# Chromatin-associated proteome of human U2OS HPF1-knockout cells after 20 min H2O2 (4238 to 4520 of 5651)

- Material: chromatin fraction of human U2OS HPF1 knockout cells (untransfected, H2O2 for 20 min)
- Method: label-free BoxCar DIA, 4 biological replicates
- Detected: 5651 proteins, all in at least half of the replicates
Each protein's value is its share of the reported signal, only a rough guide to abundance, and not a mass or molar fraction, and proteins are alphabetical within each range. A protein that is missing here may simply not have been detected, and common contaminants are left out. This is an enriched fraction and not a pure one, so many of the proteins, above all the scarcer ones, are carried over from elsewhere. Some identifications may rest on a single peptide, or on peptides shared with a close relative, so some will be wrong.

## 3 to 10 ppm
{"Gene name": "A2ML1", "Description": "Alpha-2-macroglobulin-like protein 1"}
{"Gene name": "ABCC1", "Description": "Multidrug resistance-associated protein 1"}
{"Gene name": "ABCC5", "Description": "ATP-binding cassette sub-family C member 5"}
{"Gene name": "ADARB1", "Description": "Double-stranded RNA-specific editase 1"}
{"Gene name": "AEBP2", "Description": "Zinc finger protein AEBP2"}
{"Gene name": "AFF1", "Description": "AF4/FMR2 family member 1"}
{"Gene name": "ANKFY1", "Description": "Rabankyrin-5"}
{"Gene name": "ANKLE2", "Description": "Ankyrin repeat and LEM domain-containing protein 2"}
{"Gene name": "AP1S2", "Description": "AP-1 complex subunit sigma-2"}
{"Gene name": "AP3D1", "Description": "AP-3 complex subunit delta-1"}
{"Gene name": "ARHGAP35", "Description": "Rho GTPase-activating protein 35"}
{"Gene name": "ARHGAP42", "Description": "Rho GTPase-activating protein 42"}
{"Gene name": "ARHGEF26", "Description": "Rho guanine nucleotide exchange factor 26"}
{"Gene name": "ARRDC1", "Description": "Arrestin domain-containing protein 1"}
{"Gene name": "ATM", "Description": "Serine-protein kinase ATM"}
{"Gene name": "ATRN", "Description": "Attractin"}
{"Gene name": "ATXN2", "Description": "Ataxin-2"}
{"Gene name": "BCAP29", "Description": "B-cell receptor-associated protein 29"}
{"Gene name": "BHLHE40", "Description": "Class E basic helix-loop-helix protein 40"}
{"Gene name": "BLTP3A", "Description": "Bridge-like lipid transfer protein family member 3A"}
{"Gene name": "BOD1", "Description": "Biorientation of chromosomes in cell division protein 1"}
{"Gene name": "BRCA1", "Description": "Breast cancer type 1 susceptibility protein"}
{"Gene name": "BRWD1", "Description": "Bromodomain and WD repeat-containing protein 1"}
{"Gene name": "C11orf68", "Description": "UPF0696 protein C11orf68"}
{"Gene name": "C19orf25", "Description": "UPF0449 protein C19orf25"}
{"Gene name": "CACNA2D1", "Description": "Voltage-dependent calcium channel subunit alpha-2/delta-1"}
{"Gene name": "CALCOCO2", "Description": "Calcium-binding and coiled-coil domain-containing protein 2"}
{"Gene name": "CAPN2", "Description": "Calpain-2 catalytic subunit"}
{"Gene name": "CCNC", "Description": "Cyclin-C"}
{"Gene name": "CCNT2", "Description": "Cyclin-T2"}
{"Gene name": "CDK13/CDK12", "Description": "Cyclin-dependent kinase 13"}
{"Gene name": "CDK19", "Description": "Cyclin-dependent kinase 19"}
{"Gene name": "CELF2/CELF1", "Description": "CUGBP Elav-like family member 2"}
{"Gene name": "CENATAC", "Description": "Centrosomal AT-AC splicing factor"}
{"Gene name": "CHEK1", "Description": "Serine/threonine-protein kinase Chk1"}
{"Gene name": "CHTF8", "Description": "Chromosome transmission fidelity protein 8 homolog"}
{"Gene name": "CISD3", "Description": "CDGSH iron-sulfur domain-containing protein 3, mitochondrial"}
{"Gene name": "CKB", "Description": "Creatine kinase B-type"}
{"Gene name": "CKS2", "Description": "Cyclin-dependent kinases regulatory subunit 2"}
{"Gene name": "CLASP2", "Description": "CLIP-associating protein 2"}
{"Gene name": "CNDP2", "Description": "Cytosolic non-specific dipeptidase"}
{"Gene name": "COMMD2", "Description": "COMM domain-containing protein 2"}
{"Gene name": "COPS2", "Description": "COP9 signalosome complex subunit 2"}
{"Gene name": "CORO2B", "Description": "Coronin-2B"}
{"Gene name": "CPAP", "Description": "Centrosomal P4.1-associated protein"}
{"Gene name": "CREBBP", "Description": "CREB-binding protein"}
{"Gene name": "CXXC5", "Description": "CXXC-type zinc finger protein 5"}
{"Gene name": "CYFIP2", "Description": "Cytoplasmic FMR1-interacting protein 2"}
{"Gene name": "DBR1", "Description": "Lariat debranching enzyme"}
{"Gene name": "DCBLD2", "Description": "Discoidin, CUB and LCCL domain-containing protein 2"}
{"Gene name": "DERA", "Description": "Deoxyribose-phosphate aldolase"}
{"Gene name": "DGAT1", "Description": "Diacylglycerol O-acyltransferase 1"}
{"Gene name": "DHX29", "Description": "ATP-dependent RNA helicase DHX29"}
{"Gene name": "DOCK5", "Description": "Dedicator of cytokinesis protein 5"}
{"Gene name": "E2F6", "Description": "Transcription factor E2F6"}
{"Gene name": "EBF1", "Description": "Transcription factor COE1"}
{"Gene name": "EBP", "Description": "3-beta-hydroxysteroid-Delta(8),Delta(7)-isomerase"}
{"Gene name": "ECM1", "Description": "Extracellular matrix protein 1"}
{"Gene name": "EEPD1", "Description": "Endonuclease/exonuclease/phosphatase family domain-containing protein 1"}
{"Gene name": "EGFL7", "Description": "Epidermal growth factor-like protein 7"}
{"Gene name": "EIF2B1", "Description": "Translation initiation factor eIF2B subunit alpha"}
{"Gene name": "EIF4A2", "Description": "Eukaryotic initiation factor 4A-II"}
{"Gene name": "ELFN1", "Description": "Protein ELFN1"}
{"Gene name": "ELL", "Description": "RNA polymerase II elongation factor ELL"}
{"Gene name": "ELP2", "Description": "Elongator complex protein 2"}
{"Gene name": "ENSA", "Description": "Alpha-endosulfine"}
{"Gene name": "EPC1", "Description": "Enhancer of polycomb homolog 1"}
{"Gene name": "EPHB4", "Description": "Ephrin type-B receptor 4"}
{"Gene name": "ERCC1", "Description": "DNA excision repair protein ERCC-1"}
{"Gene name": "ERGIC2", "Description": "Endoplasmic reticulum-Golgi intermediate compartment protein 2"}
{"Gene name": "ERMP1", "Description": "Endoplasmic reticulum metallopeptidase 1"}
{"Gene name": "ESCO1", "Description": "N-acetyltransferase ESCO1"}
{"Gene name": "EXD2", "Description": "Exonuclease 3'-5' domain-containing protein 2"}
{"Gene name": "EXOC8", "Description": "Exocyst complex component 8"}
{"Gene name": "EZH1", "Description": "Histone-lysine N-methyltransferase EZH1"}
{"Gene name": "FAF1", "Description": "FAS-associated factor 1"}
{"Gene name": "FAM76B", "Description": "Protein FAM76B"}
{"Gene name": "FARS2", "Description": "Phenylalanine--tRNA ligase, mitochondrial"}
{"Gene name": "FAT1", "Description": "Protocadherin Fat 1"}
{"Gene name": "FBXO3", "Description": "F-box only protein 3"}
{"Gene name": "FDPS", "Description": "Farnesyl pyrophosphate synthase"}
{"Gene name": "FES", "Description": "Tyrosine-protein kinase Fes/Fps"}
{"Gene name": "FLOT2", "Description": "Flotillin-2"}
{"Gene name": "FRA10AC1", "Description": "Protein FRA10AC1"}
{"Gene name": "FRMD5", "Description": "FERM domain-containing protein 5"}
{"Gene name": "FRYL", "Description": "Protein furry homolog-like"}
{"Gene name": "FTO", "Description": "Alpha-ketoglutarate-dependent dioxygenase FTO"}
{"Gene name": "FZD2", "Description": "Frizzled-2"}
{"Gene name": "FZD6", "Description": "Frizzled-6"}
{"Gene name": "FZR1", "Description": "Fizzy-related protein homolog"}
{"Gene name": "GAGE12B/GAGE12H/GAGE12J/…", "Description": "G antigen 12B/C/D/E"}
{"Gene name": "GALNT1", "Description": "Polypeptide N-acetylgalactosaminyltransferase 1"}
{"Gene name": "GAPDHS", "Description": "Glyceraldehyde-3-phosphate dehydrogenase, testis-specific"}
{"Gene name": "GEMIN4", "Description": "Gem-associated protein 4"}
{"Gene name": "GNB1L", "Description": "Guanine nucleotide-binding protein subunit beta-like protein 1"}
{"Gene name": "GOLM1", "Description": "Golgi membrane protein 1"}
{"Gene name": "GOLPH3L/GOLPH3", "Description": "Golgi phosphoprotein 3-like"}
{"Gene name": "GON4L", "Description": "GON-4-like protein"}
{"Gene name": "GORASP2", "Description": "Golgi reassembly-stacking protein 2"}
{"Gene name": "GTSF1", "Description": "Gametocyte-specific factor 1"}
{"Gene name": "HERC2", "Description": "E3 ubiquitin-protein ligase HERC2"}
{"Gene name": "HES1", "Description": "Transcription factor HES-1"}
{"Gene name": "HJURP", "Description": "Holliday junction recognition protein"}
{"Gene name": "HOMER3", "Description": "Homer protein homolog 3"}
{"Gene name": "HOXA13/HOXC13", "Description": "Homeobox protein Hox-A13"}
{"Gene name": "HS2ST1", "Description": "Heparan sulfate 2-O-sulfotransferase 1"}
{"Gene name": "IL16", "Description": "Pro-interleukin-16"}
{"Gene name": "JAGN1", "Description": "Protein jagunal homolog 1"}
{"Gene name": "JCAD", "Description": "Junctional cadherin 5-associated protein"}
{"Gene name": "KAT2A", "Description": "Histone acetyltransferase KAT2A"}
{"Gene name": "KCTD15", "Description": "BTB/POZ domain-containing protein KCTD15"}
{"Gene name": "KIAA1755", "Description": "Uncharacterized protein KIAA1755"}
{"Gene name": "KLF12", "Description": "Krueppel-like factor 12"}
{"Gene name": "KMT2D", "Description": "Histone-lysine N-methyltransferase 2D"}
{"Gene name": "KMT5A", "Description": "N-lysine methyltransferase KMT5A"}
{"Gene name": "LGALS7", "Description": "Galectin-7"}
{"Gene name": "LRRK1", "Description": "Leucine-rich repeat serine/threonine-protein kinase 1"}
{"Gene name": "LRRN1", "Description": "Leucine-rich repeat neuronal protein 1"}
{"Gene name": "LSM10", "Description": "U7 snRNA-associated Sm-like protein LSm10"}
{"Gene name": "LSM5", "Description": "U6 snRNA-associated Sm-like protein LSm5"}
{"Gene name": "MAN1A2", "Description": "Mannosyl-oligosaccharide 1,2-alpha-mannosidase IB"}
{"Gene name": "MAN1B1", "Description": "Endoplasmic reticulum mannosyl-oligosaccharide 1,2-alpha-mannosidase"}
{"Gene name": "MAP1A", "Description": "Microtubule-associated protein 1A"}
{"Gene name": "MAP4K3", "Description": "Mitogen-activated protein kinase kinase kinase kinase 3"}
{"Gene name": "MCMBP", "Description": "Mini-chromosome maintenance complex-binding protein"}
{"Gene name": "MED18", "Description": "Mediator of RNA polymerase II transcription subunit 18"}
{"Gene name": "MED31", "Description": "Mediator of RNA polymerase II transcription subunit 31"}
{"Gene name": "MGST1", "Description": "Microsomal glutathione S-transferase 1"}
{"Gene name": "MITD1", "Description": "MIT domain-containing protein 1"}
{"Gene name": "MKKS", "Description": "Alternative protein MKKS"}
{"Gene name": "MMGT1", "Description": "ER membrane protein complex subunit 5"}
{"Gene name": "MOB1B/MOB1A", "Description": "MOB kinase activator 1B"}
{"Gene name": "MORC2", "Description": "ATPase MORC2"}
{"Gene name": "MRFAP1L1/MRFAP1", "Description": "MORF4 family-associated protein 1-like 1"}
{"Gene name": "MRPL35", "Description": "Large ribosomal subunit protein bL35m"}
{"Gene name": "MRPS21", "Description": "Small ribosomal subunit protein bS21m"}
{"Gene name": "MTFP1", "Description": "Mitochondrial fission process protein 1"}
{"Gene name": "MTHFSD", "Description": "Methenyltetrahydrofolate synthase domain-containing protein"}
{"Gene name": "MTO1", "Description": "5-taurinomethyluridine-[tRNA] synthase subunit MTO1, mitochondrial"}
{"Gene name": "MVB12A", "Description": "Multivesicular body subunit 12A"}
{"Gene name": "MVD", "Description": "Diphosphomevalonate decarboxylase"}
{"Gene name": "MYORG", "Description": "Myogenesis-regulating glycosidase"}
{"Gene name": "NACC1", "Description": "Nucleus accumbens-associated protein 1"}
{"Gene name": "NAF1", "Description": "H/ACA ribonucleoprotein complex non-core subunit NAF1"}
{"Gene name": "NANS", "Description": "N-acetylneuraminate-9-phosphate synthase"}
{"Gene name": "NBAS", "Description": "NBAS subunit of NRZ tethering complex"}
{"Gene name": "NCAPH2", "Description": "Condensin-2 complex subunit H2"}
{"Gene name": "NDUFAB1", "Description": "Acyl carrier protein, mitochondrial"}
{"Gene name": "NDUFAF5", "Description": "Arginine-hydroxylase NDUFAF5, mitochondrial"}
{"Gene name": "NDUFB6", "Description": "NADH dehydrogenase [ubiquinone] 1 beta subcomplex subunit 6"}
{"Gene name": "NEDD4/NEDD4L", "Description": "E3 ubiquitin-protein ligase NEDD4"}
{"Gene name": "NEMF", "Description": "Ribosome quality control complex subunit NEMF"}
{"Gene name": "NES", "Description": "Nestin"}
{"Gene name": "NF1", "Description": "Neurofibromin"}
{"Gene name": "NFKB2", "Description": "Nuclear factor NF-kappa-B p100 subunit"}
{"Gene name": "NFXL1", "Description": "NF-X1-type zinc finger protein NFXL1"}
{"Gene name": "NMNAT1", "Description": "Nicotinamide/nicotinic acid mononucleotide adenylyltransferase 1"}
{"Gene name": "NPR2", "Description": "Atrial natriuretic peptide receptor 2"}
{"Gene name": "NRDC", "Description": "Nardilysin"}
{"Gene name": "NRP1", "Description": "Neuropilin-1"}
{"Gene name": "NUFIP1", "Description": "FMR1-interacting protein NUFIP1"}
{"Gene name": "OGFOD3", "Description": "2-oxoglutarate and iron-dependent oxygenase domain-containing protein 3"}
{"Gene name": "ORMDL1", "Description": "ORM1-like protein 1"}
{"Gene name": "OS9", "Description": "Protein OS-9"}
{"Gene name": "OSGEP", "Description": "tRNA N6-adenosine threonylcarbamoyltransferase"}
{"Gene name": "OSGEPL1", "Description": "tRNA N6-adenosine threonylcarbamoyltransferase, mitochondrial"}
{"Gene name": "OXSR1", "Description": "Serine/threonine-protein kinase OSR1"}
{"Gene name": "PAK1", "Description": "Serine/threonine-protein kinase PAK 1"}
{"Gene name": "PBX2/PBX3", "Description": "Pre-B-cell leukemia transcription factor 2"}
{"Gene name": "PDCD2", "Description": "Programmed cell death protein 2"}
{"Gene name": "PDRG1", "Description": "p53 and DNA damage-regulated protein 1"}
{"Gene name": "PDZD8", "Description": "PDZ domain-containing protein 8"}
{"Gene name": "PFDN5", "Description": "Prefoldin subunit 5"}
{"Gene name": "PFKM", "Description": "ATP-dependent 6-phosphofructokinase, muscle type"}
{"Gene name": "PGM5", "Description": "Phosphoglucomutase-like protein 5"}
{"Gene name": "PHAX", "Description": "Phosphorylated adapter RNA export protein"}
{"Gene name": "PIGK", "Description": "GPI-anchor transamidase"}
{"Gene name": "PIGU", "Description": "GPI-anchor transamidase component PIGU"}
{"Gene name": "PLAUR", "Description": "Urokinase plasminogen activator surface receptor"}
{"Gene name": "PLEK2", "Description": "Pleckstrin-2"}
{"Gene name": "PNPLA6", "Description": "Patatin-like phospholipase domain-containing protein 6"}
{"Gene name": "PNPLA8", "Description": "Calcium-independent phospholipase A2-gamma"}
{"Gene name": "POC1A", "Description": "POC1 centriolar protein homolog A"}
{"Gene name": "POLA2", "Description": "DNA polymerase alpha subunit B"}
{"Gene name": "POLR2M", "Description": "DNA-directed RNA polymerase II subunit GRINL1A"}
{"Gene name": "PPP2CA", "Description": "Serine/threonine-protein phosphatase 2A catalytic subunit alpha isoform"}
{"Gene name": "PPT2", "Description": "Lysosomal thioesterase PPT2"}
{"Gene name": "PRKAR1A", "Description": "cAMP-dependent protein kinase type I-alpha regulatory subunit"}
{"Gene name": "PRPSAP1", "Description": "Phosphoribosyl pyrophosphate synthase-associated protein 1"}
{"Gene name": "PRRC2B", "Description": "Protein PRRC2B"}
{"Gene name": "PSMG2", "Description": "Proteasome assembly chaperone 2"}
{"Gene name": "PTPMT1", "Description": "Phosphatidylglycerophosphatase and protein-tyrosine phosphatase 1"}
{"Gene name": "PTPRM", "Description": "Receptor-type tyrosine-protein phosphatase mu"}
{"Gene name": "PYM1", "Description": "Partner of Y14 and mago"}
{"Gene name": "RBFA", "Description": "Putative ribosome-binding factor A, mitochondrial"}
{"Gene name": "RBIS", "Description": "Ribosomal biogenesis factor"}
{"Gene name": "RGCC", "Description": "Regulator of cell cycle RGCC"}
{"Gene name": "RRAGC/RRAGD", "Description": "Ras-related GTP-binding protein C"}
{"Gene name": "RTF1", "Description": "RNA polymerase-associated protein RTF1 homolog"}
{"Gene name": "RTN4IP1", "Description": "NAD(P)H oxidoreductase RTN4IP1, mitochondrial"}
{"Gene name": "RYR3", "Description": "Ryanodine receptor 3"}
{"Gene name": "SCARB1", "Description": "Scavenger receptor class B member 1"}
{"Gene name": "SCFD2", "Description": "Sec1 family domain-containing protein 2"}
{"Gene name": "SERPINE1", "Description": "Plasminogen activator inhibitor 1"}
{"Gene name": "SGSM2", "Description": "Small G protein signaling modulator 2"}
{"Gene name": "SHB", "Description": "SH2 domain-containing adapter protein B"}
{"Gene name": "SHISA4", "Description": "Protein shisa-4"}
{"Gene name": "SHPRH", "Description": "E3 ubiquitin-protein ligase SHPRH"}
{"Gene name": "SIPA1L2", "Description": "Signal-induced proliferation-associated 1-like protein 2"}
{"Gene name": "SIPA1L3", "Description": "Signal-induced proliferation-associated 1-like protein 3"}
{"Gene name": "SIRPA", "Description": "Tyrosine-protein phosphatase non-receptor type substrate 1"}
{"Gene name": "SIRT7", "Description": "NAD-dependent protein deacetylase sirtuin-7"}
{"Gene name": "SLC26A2", "Description": "Sulfate transporter"}
{"Gene name": "SLC35A2", "Description": "UDP-galactose translocator"}
{"Gene name": "SMAD2", "Description": "Mothers against decapentaplegic homolog 2"}
{"Gene name": "SMOC1", "Description": "SPARC-related modular calcium-binding protein 1"}
{"Gene name": "SNAPIN", "Description": "SNARE-associated protein Snapin"}
{"Gene name": "SNF8", "Description": "Vacuolar-sorting protein SNF8"}
{"Gene name": "SNRNP35", "Description": "U11/U12 small nuclear ribonucleoprotein 35 kDa protein"}
{"Gene name": "SP4", "Description": "Transcription factor Sp4"}
{"Gene name": "SP9", "Description": "Transcription factor Sp9"}
{"Gene name": "SS18L1", "Description": "Calcium-responsive transactivator"}
{"Gene name": "SSH1", "Description": "Protein phosphatase Slingshot homolog 1"}
{"Gene name": "STAM", "Description": "Signal transducing adapter molecule 1"}
{"Gene name": "STAMBP", "Description": "STAM-binding protein"}
{"Gene name": "STAT3", "Description": "Signal transducer and activator of transcription 3"}
{"Gene name": "STK24", "Description": "Serine/threonine-protein kinase 24"}
{"Gene name": "STK3", "Description": "Serine/threonine-protein kinase 3"}
{"Gene name": "STK4", "Description": "Serine/threonine-protein kinase 4"}
{"Gene name": "STMN2", "Description": "Stathmin-2"}
{"Gene name": "STX6", "Description": "Syntaxin-6"}
{"Gene name": "SUFU", "Description": "Suppressor of fused homolog"}
{"Gene name": "SV2A", "Description": "Synaptic vesicle glycoprotein 2A"}
{"Gene name": "SYCE1", "Description": "Synaptonemal complex central element protein 1"}
{"Gene name": "SYDE1", "Description": "Rho GTPase-activating protein SYDE1"}
{"Gene name": "TAF12", "Description": "Transcription initiation factor TFIID subunit 12"}
{"Gene name": "TAP1", "Description": "Antigen peptide transporter 1"}
{"Gene name": "TBC1D23", "Description": "TBC1 domain family member 23"}
{"Gene name": "TCAF1", "Description": "TRPM8 channel-associated factor 1"}
{"Gene name": "TCF25", "Description": "Ribosome quality control complex subunit TCF25"}
{"Gene name": "THEM4", "Description": "Acyl-coenzyme A thioesterase THEM4"}
{"Gene name": "TJAP1", "Description": "Tight junction-associated protein 1"}
{"Gene name": "TLK2", "Description": "Serine/threonine-protein kinase tousled-like 2"}
{"Gene name": "TMEM126A", "Description": "Transmembrane protein 126A"}
{"Gene name": "TMF1", "Description": "TATA element modulatory factor"}
{"Gene name": "TOGARAM2", "Description": "TOG array regulator of axonemal microtubules protein 2"}
{"Gene name": "TOP1MT", "Description": "DNA topoisomerase I, mitochondrial"}
{"Gene name": "TOR1B", "Description": "Torsin-1B"}
{"Gene name": "TPD52", "Description": "Tumor protein D52"}
{"Gene name": "TRAF2", "Description": "TNF receptor-associated factor 2"}
{"Gene name": "TRAPPC1", "Description": "Trafficking protein particle complex subunit 1"}
{"Gene name": "TRIAP1", "Description": "TP53-regulated inhibitor of apoptosis 1"}
{"Gene name": "TRIM33", "Description": "E3 ubiquitin-protein ligase TRIM33"}
{"Gene name": "TRIM56", "Description": "E3 ubiquitin-protein ligase TRIM56"}
{"Gene name": "TSG101", "Description": "Tumor susceptibility gene 101 protein"}
{"Gene name": "TSN", "Description": "Translin"}
{"Gene name": "TSPAN9", "Description": "Tetraspanin-9"}
{"Gene name": "TSPYL4", "Description": "Testis-specific Y-encoded-like protein 4"}
{"Gene name": "TSR2", "Description": "Pre-rRNA-processing protein TSR2 homolog"}
{"Gene name": "TUB", "Description": "Tubby protein homolog"}
{"Gene name": "UAP1", "Description": "UDP-N-acetylhexosamine pyrophosphorylase"}
{"Gene name": "UBE4B", "Description": "Ubiquitin conjugation factor E4 B"}
{"Gene name": "UBQLN1", "Description": "Ubiquilin-1"}
{"Gene name": "UBQLN2", "Description": "Ubiquilin-2"}
{"Gene name": "USE1", "Description": "Vesicle transport protein USE1"}
{"Gene name": "USP22", "Description": "Ubiquitin carboxyl-terminal hydrolase 22"}
{"Gene name": "VPS51", "Description": "Vacuolar protein sorting-associated protein 51 homolog"}
{"Gene name": "WASHC2A/WASHC2C", "Description": "WASH complex subunit 2A"}
{"Gene name": "WDR83", "Description": "WD repeat domain-containing protein 83"}
{"Gene name": "XRCC4", "Description": "DNA repair protein XRCC4"}
{"Gene name": "YIPF5", "Description": "Protein YIPF5"}
{"Gene name": "ZBTB1", "Description": "Zinc finger and BTB domain-containing protein 1"}
{"Gene name": "ZFAND5", "Description": "AN1-type zinc finger protein 5"}
{"Gene name": "ZFAND6", "Description": "AN1-type zinc finger protein 6"}
{"Gene name": "ZFYVE27", "Description": "Protrudin"}
{"Gene name": "ZNF202", "Description": "Zinc finger protein 202"}
{"Gene name": "ZNF24", "Description": "Zinc finger protein 24"}
{"Gene name": "ZNF292", "Description": "Zinc finger protein 292"}
{"Gene name": "ZNF646", "Description": "Zinc finger protein 646"}
{"Gene name": "ZNF668", "Description": "Zinc finger protein 668"}
{"Gene name": "ZNF787", "Description": "Zinc finger protein 787"}
{"Gene name": "ZNF79/ZKSCAN2/ZNF679/…", "Description": "Zinc finger protein 79"}
{"Gene name": "ZNF865", "Description": "Zinc finger protein 865"}